# Fatty acids in serum of AHR-knockout male mice on a C57BL/6J background

The aryl hydrocarbon receptor (AHR) is a ligand-activated transcription factor that senses dioxin-like pollutants and regulates genes of xenobiotic and lipid metabolism. Serum from untreated male AHR-null mice, which ate plain dough pills as controls, was extracted with methanol–chloroform. Fatty acids were analysed as methyl esters by gas chromatography–mass spectrometry.

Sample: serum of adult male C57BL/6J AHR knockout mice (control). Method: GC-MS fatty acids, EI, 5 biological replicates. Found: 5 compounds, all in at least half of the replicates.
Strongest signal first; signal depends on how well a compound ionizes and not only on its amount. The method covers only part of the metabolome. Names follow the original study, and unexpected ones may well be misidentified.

{"rank": 1, "compound": "FA 16:0"}
{"rank": 2, "compound": "FA 18:0"}
{"rank": 3, "compound": "FA 18:2"}
{"rank": 4, "compound": "FA 22:6"}
{"rank": 5, "compound": "FA 22:0"}

Among the endogenous fatty acids, palmitic (16:0) and stearic (18:0) acids are the most abundant, followed by linoleic (18:2) and docosahexaenoic (22:6) acids. Behenic acid (22:0) is minor.